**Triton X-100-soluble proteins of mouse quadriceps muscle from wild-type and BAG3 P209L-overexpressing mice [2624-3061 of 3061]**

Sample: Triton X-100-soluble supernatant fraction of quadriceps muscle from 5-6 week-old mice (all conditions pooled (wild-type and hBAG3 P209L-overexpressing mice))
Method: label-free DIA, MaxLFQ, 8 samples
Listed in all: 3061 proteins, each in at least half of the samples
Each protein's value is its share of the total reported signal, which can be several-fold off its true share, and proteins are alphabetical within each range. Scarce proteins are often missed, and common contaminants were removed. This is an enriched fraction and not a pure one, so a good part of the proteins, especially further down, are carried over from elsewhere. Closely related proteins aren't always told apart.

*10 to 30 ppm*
Abat 4-aminobutyrate aminotransferase, mitochondrial
Abca9 ATP-binding cassette sub-family A member 9
Abcb10 ATP-binding cassette sub-family B member 10, mitochondrial
Abcc4 ATP-binding cassette sub-family C member 4
Abcd2 ATP-binding cassette sub-family D member 2
Ablim2 Actin-binding LIM protein 2
Acat2 Acetyl-CoA acetyltransferase, cytosolic
Acbd5 Acyl-CoA-binding domain-containing protein 5
Acox1 Peroxisomal acyl-coenzyme A oxidase 1
Actr10 Actin-related protein 10
Aebp1 Adipocyte enhancer-binding protein 1
Agfg1 Arf-GAP domain and FG repeat-containing protein 1
Agps Alkyldihydroxyacetonephosphate synthase, peroxisomal
Alg2 Alpha-1,3/1,6-mannosyltransferase ALG2
App Amyloid-beta precursor protein
Arfip1 Arfaptin-1
Arhgef7 Rho guanine nucleotide exchange factor 7
Asb14 Ankyrin repeat and SOCS box protein 14
Aspscr1 Tether containing UBX domain for GLUT4
Atp2b3 Calcium-transporting ATPase
Atp6v0a1 V-type proton ATPase 116 kDa subunit a 1
Atp6v1h V-type proton ATPase subunit H
Bclaf1 Bcl-2-associated transcription factor 1
Bcs1l Mitochondrial chaperone BCS1
Bod1 Biorientation of chromosomes in cell division protein 1
Bola3 BolA-like protein 3
C8b Complement component C8 beta chain
Carns1 Carnosine synthase 1
Cbr3 Carbonyl reductase [NADPH] 3
Ccar2 Cell cycle and apoptosis regulator protein 2
Ccdc22 Coiled-coil domain-containing protein 22
Ccdc9 Coiled-coil domain-containing protein 9
Ccdc90b Coiled-coil domain-containing protein 90B, mitochondrial
Ccz1 Vacuolar fusion protein CCZ1 homolog
Cd93 Complement component C1q receptor
Cdc42ep1 Cdc42 effector protein 1
Cenpv Centromere protein V
Chad Chondroadherin
Chd4 Chromodomain-helicase-DNA-binding protein 4
Chmp6 Charged multivesicular body protein 6
Clcc1 Chloride channel CLIC-like protein 1
Cnrip1 CB1 cannabinoid receptor-interacting protein 1
COA4 Cytochrome c oxidase assembly factor 4 homolog, mitochondrial
Copg2 Coatomer subunit gamma-2
Cops7b COP9 signalosome complex subunit 7b
Copz2 Coatomer subunit zeta-2
Cox15 Heme A synthase COX15
Cpe Carboxypeptidase E
Cradd Death domain-containing protein CRADD
Crbn Protein cereblon
Cryzl1 Quinone oxidoreductase-like protein 1
Csnk2b Casein kinase II subunit beta
Ctnnbl1 Beta-catenin-like protein 1
Ctnnd1 Catenin delta-1
Ctps1 CTP synthase 1
Cuedc2 CUE domain-containing protein 2
Cyfip1 Cytoplasmic FMR1-interacting protein 1
Cyp20a1 Cytochrome P450 20A1
Cyp2d22 Cytochrome P450
Cyp4b1 Cytochrome P450 4B1
Dcaf11 DDB1- and CUL4-associated factor 11
Dcps m7GpppX diphosphatase
Ddrgk1 DDRGK domain-containing protein 1
Ddx42 ATP-dependent RNA helicase DDX42
Dis3 Exosome complex exonuclease RRP44
Dkc1 H/ACA ribonucleoprotein complex subunit DKC1
Dnajc1 DnaJ homolog subfamily C member 1
Dst Dystonin
Dynlt1 Dynein light chain Tctex-type 1
Echdc2 Enoyl-CoA hydratase domain-containing protein 2, mitochondrial
Ecsit Evolutionarily conserved signaling intermediate in Toll pathway, mitochondrial
Ehhadh Peroxisomal bifunctional enzyme
Eif1ax Eukaryotic translation initiation factor 1A, X-chromosomal
Endod1 Endonuclease domain-containing 1 protein
Engase Cytosolic endo-beta-N-acetylglucosaminidase
Epb42 Protein 4.2
Epn2 Epsin-2
Erc1 ELKS/Rab6-interacting/CAST family member 1
Exoc1 Exocyst complex component 1
F830016B08Rik Interferon-gamma-inducible GTPase Ifgga4 protein
Faf2 FAS-associated factor 2
FAM120A Constitutive coactivator of PPAR-gamma-like protein 1
Fam177a1 Protein FAM177A1
Fam234a Protein FAM234A
Fastkd2 FAST kinase domain-containing protein 2, mitochondrial
Fbln1 Fibulin-1
Fbxo22 F-box only protein 22
Fdx2 Ferredoxin-2, mitochondrial
Fdxr NADPH:adrenodoxin oxidoreductase, mitochondrial
Fkbp10 Peptidyl-prolyl cis-trans isomerase FKBP10
Flii Protein flightless-1 homolog
Ganc Neutral alpha-glucosidase C
Gatb Glutamyl-tRNA(Gln) amidotransferase subunit B, mitochondrial
Gbf1 Golgi-specific brefeldin A-resistance guanine nucleotide exchange factor 1
Gbp2 Guanylate-binding protein 2
Ghdc GH3 domain-containing protein
Gm2a Ganglioside GM2 activator
Gnao1 Guanine nucleotide-binding protein G(o) subunit alpha
Gnpat Dihydroxyacetone phosphate acyltransferase
Golga2 Golgin subfamily A member 2
Gprc5c G-protein coupled receptor family C group 5 member C
Gripap1 GRIP1-associated protein 1
Grsf1 G-rich sequence factor 1
Gstm4 Glutathione S-transferase Mu 4
Gucy1b1 Guanylate cyclase soluble subunit beta-1
Gypc Glycophorin-C
Hdgfl2 Hepatoma-derived growth factor-related protein 2
Hdhd3 Haloacid dehalogenase-like hydrolase domain-containing protein 3
Heatr3 HEAT repeat-containing protein 3
Hip1 Huntingtin-interacting protein 1
Hmgn1 Non-histone chromosomal protein HMG-14
Hnrnpul1 Heterogeneous nuclear ribonucleoprotein U-like protein 1
Ighm Immunoglobulin heavy constant mu
Iigp1 Interferon-inducible GTPase 1
Ikbkb Inhibitor of nuclear factor kappa-B kinase subunit beta
Inpp1 Inositol polyphosphate 1-phosphatase
Insr Insulin receptor
Itgb4 Integrin beta-4
Jpt2 Jupiter microtubule associated homolog 2
Jup Junction plakoglobin
Kank2 KN motif and ankyrin repeat domain-containing protein 2
Kcmf1 E3 ubiquitin-protein ligase KCMF1
Klc4 Kinesin light chain 4
Klhl30 Kelch-like protein 30
Larp4 La-related protein 4
Lias Lipoyl synthase, mitochondrial
Lmf1 Lipase maturation factor 1
Lmnb2 Lamin-B2
Lsm14a Protein LSM14 homolog A
Macroh2a1 Core histone macro-H2A.1
Maged2 MAGE family member D2
Man2c1 Alpha-mannosidase 2C1
Map1a Microtubule-associated protein 1A
Map1b Microtubule-associated protein 1B
Mark3 MAP/microtubule affinity-regulating kinase 3
Matr3 Matrin-3
Mdga1 MAM domain-containing glycosylphosphatidylinositol anchor protein 1
Mfn2 Mitofusin-2
Micu2 Calcium uptake protein 2, mitochondrial
Mief2 Mitochondrial dynamics protein MID49
Mrpl1 Large ribosomal subunit protein uL1m
Mrpl19 Large ribosomal subunit protein bL19m
Mrps2 Small ribosomal subunit protein uS2m
Mta2 Metastasis-associated protein MTA2
Mtrex Exosome RNA helicase MTR4
Mug2 Murinoglobulin-2
Mvb12b Multivesicular body subunit 12B
Naa30 N-alpha-acetyltransferase 30
Naa35 N-alpha-acetyltransferase 35, NatC auxiliary subunit
Nadk2 NAD kinase 2, mitochondrial
Naprt Nicotinate phosphoribosyltransferase
Ncbp1 Nuclear cap-binding protein subunit 1
Nfs1 Cysteine desulfurase
Niban2 Protein Niban 2
Nln Neurolysin, mitochondrial
Nop56 Nucleolar protein 56
Nrbp1 Nuclear receptor-binding protein
Nrp1 Neuropilin-1
Nsun2 RNA cytosine C(5)-methyltransferase NSUN2
Nubpl Iron-sulfur cluster transfer protein NUBPL
Nudt21 Cleavage and polyadenylation specificity factor subunit 5
Numa1 Nuclear mitotic apparatus protein 1
Nup153 Nuclear pore complex protein Nup153
Nup155 Nuclear pore complex protein Nup155
Nup35 Nucleoporin NUP35
Nup62 Nuclear pore glycoprotein p62
Osbpl11 Oxysterol-binding protein-related protein 11
Osgep tRNA N6-adenosine threonylcarbamoyltransferase
Oxnad1 Oxidoreductase NAD-binding domain-containing protein 1
Pdpk1 3-phosphoinositide-dependent protein kinase 1
Pdxdc1 Pyridoxal-dependent decarboxylase domain-containing protein 1
Pdxk Pyridoxal kinase
Pex39 Peroxisomal biogenesis factor 39
Pkn1 Serine/threonine-protein kinase N1
Pkn2 Serine/threonine-protein kinase N2
Plcl2 Inactive phospholipase C-like protein 2
Plod3 Multifunctional procollagen lysine hydroxylase and glycosyltransferase LH3
Plpp7 Inactive phospholipid phosphatase 7
Pnkp Bifunctional polynucleotide phosphatase/kinase
Ppp1r12a Protein phosphatase 1 regulatory subunit 12A
Ppp1r12c Protein phosphatase 1 regulatory subunit 12C
Ppp4r2 Serine/threonine-protein phosphatase 4 regulatory subunit 2
Prg4 Proteoglycan 4
Prkab1 5'-AMP-activated protein kinase subunit beta-1
Prx Periaxin
Pym1 Partner of Y14 and mago
Q9CRC3 UPF0235 protein C15orf40 homolog
Rab22a Ras-related protein Rab-22A
Rab8a Ras-related protein Rab-8A
Rbm25 RNA-binding protein 25
Rexo2 Oligoribonuclease, mitochondrial
Rftn1 Raftlin
Rgcc Regulator of cell cycle RGCC
Rilp Rab-interacting lysosomal protein
Rnps1 RNA-binding protein with serine-rich domain 1
Rrm1 Ribonucleoside-diphosphate reductase large subunit
Saysd1 SAYSvFN domain-containing protein 1
Scyl2 SCY1-like protein 2
Sec24a Protein transport protein Sec24A
Sec24d Sec24-related gene family, member D (S. cerevisiae)
Sel1l Protein sel-1 homolog 1
Sephs2 Selenide, water dikinase 2
Septin5 Septin-5
Serpinb6b NK13
Serpind1 Heparin cofactor 2
Sf1 Splicing factor 1
Sf3b6 Splicing factor 3B subunit 6
Slc25a42 Mitochondrial coenzyme A transporter SLC25A42
Slc9a6 Sodium/hydrogen exchanger 6
Smap Small acidic protein
Smc1a Structural maintenance of chromosomes protein 1A
Smoc2 SPARC-related modular calcium-binding protein 2
Snca Alpha-synuclein
Sncg Gamma-synuclein
Snrnp40 U5 small nuclear ribonucleoprotein 40 kDa protein
Snrpa1 U2 small nuclear ribonucleoprotein A'
Snx17 Sorting nexin-17
Srrm1 Serine/arginine repetitive matrix protein 1
Srrt Serrate RNA effector molecule homolog
Ssu72 RNA polymerase II subunit A C-terminal domain phosphatase SSU72
Stam Signal transducing adapter molecule 1
Stat1 Signal transducer and activator of transcription 1
Stat3 Signal transducer and activator of transcription 3
Stk24 Serine/threonine-protein kinase 24
Sts Steryl-sulfatase
Syne1 Nesprin-1
Tbcel Tubulin-specific chaperone cofactor E-like protein
Tdrd3 Tudor domain-containing protein 3
Tjp1 Tight junction protein 1
Tmem30a Cell cycle control protein 50A
Tnks1bp1 182 kDa tankyrase-1-binding protein
Tprg1l Tumor protein p63-regulated gene 1-like protein
Trappc4 Trafficking protein particle complex subunit 4
Trim16 Tripartite motif-containing protein 16
Trip12 E3 ubiquitin-protein ligase TRIP12
Tsc2 Tuberin
Ublcp1 Ubiquitin-like domain-containing CTD phosphatase 1
Usp19 Ubiquitin carboxyl-terminal hydrolase 19
Vcpip1 Deubiquitinating protein VCPIP1
Wdr44 WD repeat-containing protein 44
Wdr77 Methylosome protein WDR77
Wdr82 WD repeat-containing protein 82
Yes1 Tyrosine-protein kinase Yes
Yme1l1 ATP-dependent zinc metalloprotease YME1L1
Ythdf3 YTH domain-containing family protein 3

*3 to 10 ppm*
Aak1 AP2-associated protein kinase 1
Abcc1 Multidrug resistance-associated protein 1
Abcd4 Lysosomal cobalamin transporter ABCD4
Abra Actin-binding Rho-activating protein
Acsf2 Medium-chain acyl-CoA ligase ACSF2, mitochondrial
Aldh16a1 Aldehyde dehydrogenase family 16 member A1
Amot Angiomotin
Arfgef2 Brefeldin A-inhibited guanine nucleotide-exchange protein 2
Atg7 Ubiquitin-like modifier-activating enzyme ATG7
Aven Cell death regulator Aven
Bcas3 BCAS3 microtubule associated cell migration factor
Birc6 Dual E2 ubiquitin-conjugating enzyme/E3 ubiquitin-protein ligase BIRC6
Borcs6 BLOC-1-related complex subunit 6
Cad Multifunctional protein CAD
Cc2d1b Coiled-coil and C2 domain-containing protein 1B
Cdc5l Cell division cycle 5-like protein
Chtop Chromatin target of PRMT1 protein
Cmas N-acylneuraminate cytidylyltransferase
Cnn1 Calponin-1
Col6a6 Collagen alpha-6(VI) chain
Ctu2 Cytoplasmic tRNA 2-thiolation protein 2
Cyp51a1 Lanosterol 14-alpha demethylase
Dbn1 Drebrin
Dclk1 Serine/threonine-protein kinase DCLK1
Dctpp1 dCTP pyrophosphatase 1
Ddx21 Nucleolar RNA helicase 2
Ddx46 Probable ATP-dependent RNA helicase DDX46
Dennd4c DENN domain-containing protein 4C
Dnaja1 DnaJ homolog subfamily A member 1
Dnajc13 DnaJ heat shock protein family (Hsp40) member C13
Dnajc2 DnaJ homolog subfamily C member 2
Dop1b Protein DOP1B
E0CYV9 Uncharacterized protein C4orf54 homolog
Egfr Epidermal growth factor receptor
Enpp1 Ectonucleotide pyrophosphatase/phosphodiesterase family member 1
Ero1a ERO1-like protein alpha
Fbxo7 F-box only protein 7
Fhip1a FHF complex subunit HOOK-interacting protein 1A
Fmo5 Flavin-containing monooxygenase 5
Focad Focadhesin
Gas1 Growth arrest-specific protein 1
Git2 ARF GTPase-activating protein GIT2
Glg1 Golgi apparatus protein 1
Golga3 Golgin subfamily A member 3
Golga5 Golgin subfamily A member 5
Golph3 Golgi phosphoprotein 3
Gvin1 Interferon-induced very large GTPase 1
Hcls1 Hematopoietic lineage cell-specific protein
Hmbs Porphobilinogen deaminase
Hs1bp3 HCLS1-binding protein 3
Hsd11b1 11-beta-hydroxysteroid dehydrogenase 1
Ifi204 Interferon-activable protein 204
Ilvbl 2-hydroxyacyl-CoA lyase 2
Kank3 KN motif and ankyrin repeat domain-containing protein 3
Kpna2 Importin subunit alpha-1
Lemd3 Inner nuclear membrane protein Man1
Limd1 LIM domain-containing protein 1
Lrrfip2 Leucine-rich repeat flightless-interacting protein 2
Lsp1 Lymphocyte-specific protein 1
Lztfl1 Leucine zipper transcription factor-like protein 1
Mlf2 Myeloid leukemia factor 2
Mrpl3 Large ribosomal subunit protein uL3m
Mthfd1l Monofunctional C1-tetrahydrofolate synthase, mitochondrial
Myh14 Myosin-14
Nbas Neuroblastoma-amplified sequence
Nde1 Nuclear distribution protein nudE homolog 1
Nherf1 Na(+)/H(+) exchange regulatory cofactor NHE-RF1
Nr3c1 Glucocorticoid receptor
Nt5c2 Cytosolic purine 5'-nucleotidase
Nubp1 Cytosolic Fe-S cluster assembly factor NUBP1
Nucks1 Nuclear ubiquitous casein and cyclin-dependent kinase substrate 1
Nudt8 Mitochondrial coenzyme A diphosphatase NUDT8
Nufip2 FMR1-interacting protein NUFIP2
Ogdhl Oxoglutarate dehydrogenase (succinyl-transferring)
Ogfr Opioid growth factor receptor
Optn Optineurin
Osbpl2 Oxysterol-binding protein-related protein 2
Oxr1 Oxidation resistance protein 1
Pds5a Sister chromatid cohesion protein PDS5 homolog A
Pdxp Chronophin
Pex11b Peroxisomal membrane protein 11B
Pex14 Peroxisomal membrane protein PEX14
Pex16 Peroxisomal membrane protein PEX16
Pfas Phosphoribosylformylglycinamidine synthase
Pi4ka Phosphatidylinositol 4-kinase alpha
Plekho2 Pleckstrin homology domain-containing family O member 2
Polr2a DNA-directed RNA polymerase II subunit RPB1
Pon1 Serum paraoxonase/arylesterase 1
Ppfibp1 Liprin-beta-1
Ppip5k1 Inositol hexakisphosphate and diphosphoinositol-pentakisphosphate kinase 1
Ppl Periplakin
Prpf6 Pre-mRNA-processing factor 6
Prrc2a Protein PRRC2A
Prrc2c Protein PRRC2C
Ptgfrn Prostaglandin F2 receptor negative regulator
Ptpn23 Tyrosine-protein phosphatase non-receptor type 23
Ptpn6 Tyrosine-protein phosphatase non-receptor type 6
Pycard Apoptosis-associated speck-like protein containing a CARD
Q6PIU9 Uncharacterized protein FLJ45252 homolog
Rabep1 Rab GTPase-binding effector protein 1
Rabgap1 Rab GTPase-activating protein 1
Rabgef1 Rab5 GDP/GTP exchange factor
Ranbp2 E3 SUMO-protein ligase RanBP2
Rapgef1 Rap guanine nucleotide exchange factor (GEF) 1
Raph1 Ras association (RalGDS/AF-6) and pleckstrin homology domains 1
Rbm14 RNA-binding protein 14
Rdh13 Retinol dehydrogenase 13
Rgs10 Regulator of G-protein signaling 10
Rpap3 RNA polymerase II-associated protein 3
Rsc1a1 Regulatory solute carrier protein family 1 member 1
Sacs Sacsin
Samd4a Protein Smaug homolog 1
Sart3 Spliceosome associated factor 3, U4/U6 recycling protein
Scamp1 Secretory carrier-associated membrane protein 1
Scoc Short coiled-coil protein
Sec24b Sec24-related gene family, member B (S. cerevisiae)
Selenos Selenoprotein S
Sfr1 Swi5-dependent recombination DNA repair protein 1 homolog
Skic2 Superkiller complex protein 2
Skic3 Superkiller complex protein 3
Skt Sickle tail protein
Slain2 SLAIN motif-containing protein 2
Slc1a5 Neutral amino acid transporter B(0)
Slc25a1 Tricarboxylate transport protein, mitochondrial
Slc7a5 Large neutral amino acids transporter small subunit 1
Smarcd3 SWI/SNF-related matrix-associated actin-dependent regulator of chromatin subfamily D member 3
Snw1 SNW domain-containing protein 1
Sparcl1 SPARC-like protein 1
Srpk2 SRSF protein kinase 2
Strip1 Striatin-interacting protein 1
Stx5 Syntaxin-5
Stxbp1 Syntaxin-binding protein 1
Sumf1 Formylglycine-generating enzyme
Surf1 Surfeit locus protein 1
Tbc1d10b TBC1 domain family member 10B
Tbx15 T-box transcription factor TBX15
Tjap1 Tight junction-associated protein 1
Tm9sf4 Transmembrane 9 superfamily member 4
Tnrc6b Trinucleotide repeat-containing gene 6B protein
Tomm20 Mitochondrial import receptor subunit TOM20 homolog
Tp53bp1 TP53-binding protein 1
Trak1 Trafficking kinesin-binding protein 1
Trim55 Tripartite motif-containing 55
Trmt10c tRNA methyltransferase 10 homolog C
Trmu Mitochondrial tRNA-specific 2-thiouridylase 1
Tsc1 Hamartin
Txlna Alpha-taxilin
Uba6 Ubiquitin-like modifier-activating enzyme 6
Ube3c Ubiquitin-protein ligase E3C
Ube4b Ubiquitin conjugation factor E4 B
Ubl3 Ubiquitin-like protein 3
Usp25 Ubiquitin carboxyl-terminal hydrolase 25
Usp8 Ubiquitin carboxyl-terminal hydrolase 8
Vezt Vezatin
Washc2 WASH complex subunit 2
Wdr12 Ribosome biogenesis protein WDR12
Xrcc6 X-ray repair cross-complementing protein 6
Xrn1 5'-3' exoribonuclease 1
Yy1 Transcriptional repressor protein YY1
Zc3hc1 Zinc finger C3HC-type protein 1
Znf326 DBIRD complex subunit ZNF326
Znfx1 NFX1-type zinc finger-containing protein 1
Zpr1 Zinc finger protein ZPR1

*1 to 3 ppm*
Arfgef1 Brefeldin A-inhibited guanine nucleotide-exchange protein 1
Arhgef12 Rho guanine nucleotide exchange factor 12
Bcap29 B-cell receptor-associated protein 29
Bcas1 Breast carcinoma-amplified sequence 1 homolog
Bloc1s3 Biogenesis of lysosome-related organelles complex 1 subunit 3
Efnb1 Ephrin-B1
Gigyf2 GRB10-interacting GYF protein 2
Grb10 Growth factor receptor-bound protein 10
H2ac21 Histone H2A type 2-B
Il16 Pro-interleukin-16
Jak1 Tyrosine-protein kinase JAK1
Lyar Cell growth-regulating nucleolar protein
Narf Nuclear prelamin A recognition factor
Plvap Plasmalemma vesicle-associated protein
Plxnb2 Plexin-B2
Rxra Retinoic acid receptor RXR-alpha
Sart1 U4/U6.U5 tri-snRNP-associated protein 1
Sbf1 Myotubularin-related protein 5
Tceal7 Transcription elongation factor A protein-like 7
Tsc22d4 TSC22 domain family protein 4
Zc3h14 Zinc finger CCCH domain-containing protein 14
Zfr Zinc finger RNA-binding protein
Zfyve9 Zinc finger FYVE domain-containing protein
Zranb2 Zinc finger Ran-binding domain-containing protein 2
Zw10 Centromere/kinetochore protein zw10 homolog

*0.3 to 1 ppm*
Agap3 Arf-GAP with GTPase, ANK repeat and PH domain-containing protein 3
Ccar1 Cell division cycle and apoptosis regulator protein 1
Igfbp7 Insulin-like growth factor-binding protein 7
Manba Beta-mannosidase
Styxl2 Serine/threonine/tyrosine-interacting-like protein 2